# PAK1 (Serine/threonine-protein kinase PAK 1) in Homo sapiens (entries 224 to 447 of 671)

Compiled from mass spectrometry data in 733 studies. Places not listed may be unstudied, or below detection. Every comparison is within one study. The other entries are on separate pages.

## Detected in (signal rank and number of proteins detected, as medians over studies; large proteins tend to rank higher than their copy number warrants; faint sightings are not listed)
• MKN45 cells | rank 1600 of 2400 (1 study)
• PeTa cells | rank 1900 of 3700 (1 study)
• CD34+ hematopoietic stem/progenitor cells | rank 2600 of 7000 (1 study)
• MCF7 cells | rank 2600 of 6600 (11 studies, middle half 2400 to 4200)
• HCCLM3 cells | rank 2400 of 5800 (1 study)
• iPSC-derived neural cells | rank 2900 of 8300 (1 study)
• microglia | rank 2700 of 7200 (1 study)
• trophoblast stem cells | rank 2300 of 5200 (2 studies, 1900 to 2600)
• SNU-423 cells | rank 2600 of 6600 (1 study)
• RKO cells | rank 2700 of 7000 (5 studies, 1800 to 3200)
• skeletal muscle fibers | rank 1700 of 2800 (2 studies, 1600 to 1800)
• ABC-1 cells | rank 1800 of 3300 (1 study)
• leukemic stem/progenitor cells | rank 2800 of 7800 (1 study)
• ES-2 cells | rank 2200 of 4800 (1 study)
• ileum | rank 1900 of 3500 (1 study)
• thyroid gland | rank 2100 of 4100 (2 studies, 1900 to 2300)
• HEK293T cells | rank 2400 of 5600 (37 studies, middle half 1800 to 3100)
• UM-UC-3 cells | rank 2300 of 5200 (1 study)
• Hs 578T cells | rank 2500 of 5600 (2 studies, 1200 to 3700)
• PC-3 cells | rank 2800 of 7600 (3 studies, 1900 to 5000)
• ovary | rank 1600 of 2300 (1 study)
• SaOS-2 cells | rank 2800 of 7000 (1 study)
• HGEK-16 gingival keratinocytes (Homo sapiens with Aggregatibacter aphrophilus with Aggregatibacter actinomycetemcomitans) | rank 1900 of 3300 (1 study)
• brainstem | rank 2100 of 4000 (1 study)
• lung tumor | rank 2500 of 5700 (4 studies, 1800 to 4800)
• Huh7 cells | rank 2900 of 7600 (7 studies, 1600 to 5200)
• pancreatic tumor | rank 3000 of 8200 (2 studies, 2400 to 3600)
• HCT116 cells | rank 2700 of 6500 (18 studies, middle half 2000 to 3200)
• sputum | rank 1700 of 2600 (1 study)
• melanoma | rank 2900 of 7300 (3 studies, 2200 to 5000)
• TEX cells | rank 2700 of 6800 (1 study)
• hepatocyte-like cells | rank 1900 of 3300 (1 study)
• A431 cells | rank 3000 of 8000 (2 studies, 2300 to 3700)
• premotor cortex | rank 2100 of 3700 (1 study)
• RPE1 cells | rank 2400 of 5100 (2 studies, 2100 to 2800)
• HGEK-16 gingival keratinocytes (Homo sapiens with Aggregatibacter aphrophilus) | rank 2000 of 3300 (1 study)
• SH-SY5Y cells | rank 3000 of 7500 (11 studies, middle half 2100 to 3500)
• kidney tubulointerstitium | rank 2800 of 6800 (1 study)
• pancreatic tumor epithelium | rank 1900 of 3200 (1 study)
• cancer-associated fibroblasts | rank 2800 of 6700 (2 studies, 2300 to 3300)
• MV4-11 cells | rank 2800 of 6700 (5 studies, 1300 to 4300)
• LOUCY cells | rank 2100 of 3600 (1 study)
• DAOY cells | rank 2900 of 7000 (1 study)
• GSC456 glioblastoma stem cells | rank 2900 of 7000 (1 study)
• HPAF-II cells | rank 2400 of 4900 (1 study)
• monocyte-derived macrophages | rank 2600 of 5700 (4 studies, 1200 to 3300)
• PEER cells | rank 2000 of 3400 (1 study)
• HAP1 cells | rank 2900 of 7100 (9 studies, middle half 2600 to 3300)
• AsPC-1 cells | rank 2500 of 5300 (2 studies, 2300 to 2800)
• HEK293 cells | rank 2800 of 6600 (35 studies, middle half 2200 to 3300)
• HPAC cells | rank 2700 of 6100 (1 study)
• 1321N1 cells | rank 3600 of 11000 (1 study)
• kidney | rank 2600 of 5400 (2 studies, 2500 to 2700)
• peripheral blood mononuclear cells | rank 2700 of 5900 (5 studies, 1300 to 3300)
• SUM159PT cells | rank 2800 of 6400 (3 studies, 2500 to 3100)
• AML cells | rank 2700 of 5800 (4 studies, 1300 to 3300)
• metastatic pancreatic ductal adenocarcinoma tumor | rank 2900 of 7000 (1 study)
• NLF cells | rank 2100 of 3600 (1 study)
• stem cell-derived islets | rank 2400 of 4700 (1 study)
• mesenchymal stem cells | rank 3000 of 6900 (2 studies, 2800 to 3100)
• HGEK-16 gingival keratinocytes | rank 2000 of 3100 (1 study)
• T-ALL cells | rank 3100 of 7500 (1 study)
• VCaP cells | rank 2900 of 6300 (2 studies, 2400 to 3300)
• liver | rank 2800 of 6000 (6 studies, 2000 to 4200)
• osteoblasts | rank 3000 of 7100 (1 study)
• SW1990 cells | rank 3000 of 7000 (1 study)
• KM12 cells | rank 2700 of 5500 (2 studies, 1500 to 3900)
• HGEK-16 gingival keratinocytes (Homo sapiens with Aggregatibacter actinomycetemcomitans) | rank 2100 of 3300 (1 study)
• T2 cells | rank 2500 of 4700 (1 study)
• MDA-MB-468 cells | rank 3400 of 8800 (2 studies, 3200 to 3600)
• chronic lymphocytic leukemia cells | rank 2300 of 4000 (2 studies, 1900 to 2700)
• NCI-H1975 cells | rank 3300 of 7900 (1 study)
• WaGa cells (Homo sapiens with Merkel cell polyomavirus) | rank 2300 of 4000 (1 study)
• JHOC-5 cells | rank 3000 of 6900 (2 studies, 1700 to 4300)
• medulloblastoma | rank 3200 of 7700 (2 studies, 2700 to 3700)
• DU145 cells | rank 2900 of 6200 (2 studies, 2700 to 3100)
• myoblasts | rank 2100 of 3400 (1 study)
• OCI-AML2 cells | rank 2900 of 6100 (1 study)
• kidney tubules | rank 2600 of 5000 (1 study)
• peripheral blood leukemia cells | rank 2800 of 5600 (1 study)
• LS174T cells | rank 2600 of 4700 (2 studies, 1700 to 3400)
• LN-229 cells | rank 2000 of 2900 (1 study)
• nasal epithelium ALI culture | rank 2500 of 4300 (1 study)
• SK-MEL-28 cells | rank 3900 of 11000 (1 study)
• gastric cancer cell lines | rank 3300 of 7500 (1 study)
• CCRF-CEM cells | rank 2300 of 3600 (1 study)
• Ewing sarcoma xenograft tumors (Homo sapiens with Mus musculus) | rank 2800 of 5600 (1 study)
• THP-1 cells | rank 2900 of 5900 (7 studies, 2100 to 3300)
• BT-20 cells | rank 3400 of 8100 (1 study)
• skin | rank 2700 of 5000 (2 studies, 2300 to 3100)
• MIA PaCa-2 cells | rank 3200 of 7000 (3 studies, 2900 to 4300)
• Huh7 cells (Homo sapiens with MERS coronavirus) | rank 3200 of 6900 (1 study)
• nasal epithelium ALI culture (Homo sapiens with Severe acute respiratory syndrome coronavirus 2) | rank 2500 of 4300 (1 study)
• HL-60 cells | rank 2400 of 3800 (1 study)
• JJN-3 cells | rank 3500 of 8400 (1 study)
• Huh7 cells (Homo sapiens with SARS coronavirus) | rank 3100 of 6500 (1 study)
• HCC1937 cells | rank 2400 of 4100 (1 study)
• MKL-1 cells (Homo sapiens with Merkel cell polyomavirus) | rank 2400 of 3900 (1 study)
• pancreas | rank 3100 of 6300 (2 studies, 1700 to 4400)
• jejunal enteroids | rank 3200 of 6700 (1 study)
• keratinocytes | rank 2500 of 4100 (4 studies, 2200 to 2600)
• soleus muscle | rank 2300 of 3600 (1 study)
• pancreatic neuroendocrine neoplasm | rank 3300 of 7000 (1 study)
• induced hepatocytes | rank 3000 of 5900 (1 study)
• HEK293 Flp-In cells | rank 3600 of 8400 (1 study)
• mature monocyte-derived dendritic cells (Homo sapiens with human herpesvirus 2) | rank 2400 of 3800 (1 study)
• MEG-01 cells | rank 3400 of 7300 (2 studies, 3300 to 3500)
• RS4;11 cells | rank 3000 of 5800 (1 study)
• monocyte-derived mature dendritic cells (Homo sapiens with Human alphaherpesvirus 1) | rank 2500 of 3900 (1 study)
• 1BR3-hTERT cells | rank 3400 of 7400 (1 study)
• iPSC-derived midbrain progenitor cells | rank 3300 of 6700 (1 study)
• NCI-H929 cells | rank 3700 of 8500 (1 study)
• granulosa cells | rank 2900 of 5200 (2 studies, 2600 to 3200)
• exocrine pancreas | rank 3100 of 5800 (2 studies, 2900 to 3200)
• Purkinje cells | rank 2300 of 3400 (1 study)
• retinal pigment epithelium | rank 3400 of 7100 (1 study)
• ARPE-19 cells | rank 3700 of 8300 (1 study)
• A549 cells | rank 3500 of 7500 (14 studies, middle half 2700 to 4000)
• MUTZ-3 cells | rank 2600 of 4200 (1 study)
• pheochromocytoma cells | rank 2400 of 3600 (1 study)
• mature monocyte-derived dendritic cells | rank 2500 of 3800 (1 study)
• kidney tubular epithelial cells | rank 3900 of 9200 (1 study)
• SW480 and SW620 cells | rank 2500 of 3700 (1 study)
• Mast97 cells | rank 3800 of 8700 (1 study)
• A-498 cells | rank 3500 of 7400 (1 study)
• Expi293F cells | rank 2400 of 3400 (1 study)
• bronchial epithelial cells | rank 3000 of 5500 (1 study)
• THP-1 macrophages | rank 3000 of 5500 (5 studies, 2000 to 3400)
• bronchial epithelial cells (Homo sapiens with Severe acute respiratory syndrome coronavirus 2) | rank 3000 of 5400 (1 study)
• breast | rank 3300 of 6600 (2 studies, 3100 to 3500)
• SW480 cells | rank 3400 of 6900 (7 studies, 810 to 4800)
• cardiac organoids | rank 3300 of 6600 (1 study)
• fibroblasts (Homo sapiens with Murine respirovirus) | rank 3500 of 7300 (1 study)
• A549-ACE2 cells (Homo sapiens with Severe acute respiratory syndrome coronavirus 2) | rank 3100 of 5700 (2 studies, 3000 to 3300)
• nasal mucosa | rank 2600 of 4000 (1 study)
• hTERT RPE-1 cells | rank 3700 of 7800 (2 studies, 3500 to 3800)
• pancreatic stellate cells | rank 2700 of 4200 (1 study)
• bronchial epithelial cells (Homo sapiens with Severe acute respiratory syndrome-related coronavirus) | rank 3100 of 5400 (1 study)
• medulloblastoma tumor | rank 3800 of 8300 (1 study)
• skin organoid epidermis | rank 3500 of 7100 (1 study)
• monocyte-derived mature dendritic cells | rank 2600 of 3900 (1 study)
• T-REx-293 cells | rank 4000 of 8900 (1 study)
• A549-ACE2 cells | rank 3200 of 5700 (2 studies, 3000 to 3400)
• kidney cortex | rank 3300 of 6200 (1 study)
• stem cell-derived cardiomyocyte aggregates | rank 2700 of 4000 (1 study)
• fibroblasts | rank 3600 of 7000 (4 studies, 1400 to 5300)
• EOL-1 cells | rank 3300 of 5900 (1 study)
• MAST109 cells | rank 4000 of 8700 (1 study)
• urinary bladder | rank 2900 of 4600 (1 study)
• bone marrow plasma cells | rank 3300 of 5900 (1 study)
• IMR-90 cells | rank 3700 of 7500 (1 study)
• OVCAR-8 cells | rank 3400 of 6300 (2 studies, 2900 to 4000)
• EGI-1 cells | rank 3300 of 5800 (1 study)
• oral squamous cell carcinoma | rank 2900 of 4600 (1 study)
• testis | rank 3300 of 5700 (1 study)
• KMS-34 cells | rank 3000 of 4700 (1 study)
• low-grade serous ovarian carcinoma cell lines | rank 3200 of 5500 (1 study)
• myotubes | rank 3000 of 4800 (1 study)
• cervical squamous cell carcinoma cells | rank 3500 of 6300 (1 study)
• sperm | rank 3600 of 6800 (2 studies, 2700 to 4600)
• U937 cells | rank 3700 of 6800 (2 studies, 3500 to 3900)
• BE(2)-C cells | rank 3900 of 7400 (1 study)
• mobilized peripheral blood CD34+ cells | rank 4100 of 8300 (1 study)
• SKOV3-IP1 cells | rank 3600 of 6300 (1 study)
• Huh7 cells (Homo sapiens with Severe acute respiratory syndrome coronavirus 2) | rank 3500 of 5900 (2 studies, 1700 to 5300)
• colon cancer cells | rank 3600 of 6100 (1 study)
• pancreatic cancer cells | rank 3800 of 7000 (2 studies, 3500 to 4100)
• cultured breast cell line | rank 3800 of 6900 (1 study)
• pancreatic islets | rank 3800 of 6900 (1 study)
• MM6 cells | rank 3500 of 5900 (1 study)
• A375 cells | rank 3700 of 6500 (8 studies, middle half 3100 to 3800)
• PLB-985 cells | rank 3500 of 5900 (1 study)
• MEL202 R625G-DEG cells | rank 4100 of 7900 (1 study)
• KCNR cells | rank 4300 of 8700 (1 study)
• skin tumor | rank 3700 of 6500 (1 study)
• aortic smooth muscle cells | rank 3300 of 5300 (1 study)
• H1299 cells | rank 4000 of 7300 (3 studies, 1200 to 4700)
• LNCaP cells | rank 4400 of 8800 (1 study)
• RC-K8 cells | rank 4100 of 7800 (1 study)
• bronchoalveolar lavage fluid | rank 3200 of 4600 (1 study)
• SET-2 cells | rank 3600 of 5900 (1 study)
• pleura | rank 3500 of 5500 (1 study)
• GAMG cells | rank 3900 of 7000 (2 studies, 3300 to 4600)
• iPSC-derived astrocytes (Homo sapiens with JC polyomavirus) | rank 4100 of 7600 (1 study)
• MCF7 and T47D cells | rank 4100 of 7400 (1 study)
• AMO-1 cells | rank 3400 of 5300 (1 study)
• pelvis | rank 3500 of 5400 (1 study)
• luminal progenitor cells | rank 3700 of 5800 (1 study)
• A549 cells (Homo sapiens with Simian adenovirus Y25 with Severe acute respiratory syndrome coronavirus 2) | rank 3900 of 6400 (1 study)
• MRC-5 cells (Homo sapiens with Simian adenovirus Y25 with Severe acute respiratory syndrome coronavirus 2) | rank 3700 of 5900 (1 study)
• HUVEC-CS cells | rank 3700 of 5900 (1 study)
• MRC-5 cells | rank 3700 of 5900 (1 study)
• A549 cells (Homo sapiens with Influenza A virus) | rank 4600 of 8800 (2 studies, 4300 to 4800)
• U1 cells (Homo sapiens with Human immunodeficiency virus 1) | rank 3900 of 6400 (1 study)
• IGROV1 cells | rank 3500 of 5200 (1 study)
• Mono-Mac-6 cells | rank 3800 of 6000 (1 study)
• pancreatic stroma | rank 3600 of 5300 (1 study)
• iPSC-derived myoblasts | rank 3800 of 5700 (1 study)
• OE33 cells | rank 3700 of 5500 (1 study)
• Flp-In 293 cells | rank 4400 of 7700 (1 study)
• OCI-AML5 cells | rank 3900 of 5900 (1 study)
• SK-N-BE(2) cells | rank 3800 of 5600 (1 study)
• vertebra | rank 3800 of 5700 (1 study)
• HEL92.1.7 cells | rank 3900 of 5800 (1 study)
• Ewing sarcoma cells | rank 4400 of 7300 (1 study)
• iPSC-derived cardiac cells | rank 4200 of 6800 (1 study)
• SK-N-BE(2) cells (Homo sapiens with Human alphaherpesvirus 3) | rank 3800 of 5600 (1 study)
• KG-1 cells | rank 4000 of 6000 (1 study)
• BLM cells | rank 4500 of 7700 (1 study)
• NALM-6 cells | rank 4700 of 8100 (1 study)
• OCI-AML3 cells | rank 4000 of 6000 (1 study)
• VL-17A cells | rank 4100 of 6100 (1 study)
• prostate cancer organoids | rank 4400 of 7100 (1 study)
• synovial fibroblasts | rank 4000 of 6000 (1 study)
• HaCaT cells (Homo sapiens with Human alphaherpesvirus 1) | rank 4000 of 5800 (1 study)
• MD55A3 cells | rank 4600 of 7700 (1 study)
• RCC4 cells | rank 4200 of 6300 (1 study)
• cultured cancer cells | rank 4800 of 8300 (1 study)
• HMy2.C1R cells | rank 4800 of 7700 (1 study)
• 293T cells | rank 4800 of 7600 (1 study)
• WM239A cells | rank 4700 of 7200 (1 study)
• 293T cells (Homo sapiens with Severe acute respiratory syndrome coronavirus 2) | rank 4900 of 7600 (1 study)
• HT-1080 cells | rank 5200 of 8500 (2 studies, 4900 to 5600)
• SU.86.86 cells | rank 5100 of 7900 (1 study)